# Os08g0390200 – Os08g0390200 protein in Oryza sativa [A0A0P0XFE8]

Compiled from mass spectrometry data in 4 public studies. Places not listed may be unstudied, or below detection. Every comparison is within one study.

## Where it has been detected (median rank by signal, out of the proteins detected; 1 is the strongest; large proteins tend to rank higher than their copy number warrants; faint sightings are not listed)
- shoot (Oryza sativa with Rhizoctonia solani): no. 1600 of 4300 (1 study)
- shoot: no. 2100 of 4300 (1 study)
- leaf: no. 3000 of 7500 (3 studies, 2300 to 4200)

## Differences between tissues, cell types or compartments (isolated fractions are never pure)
- seed vs leaf, in Oryza sativa: 2.8× lower (n=3)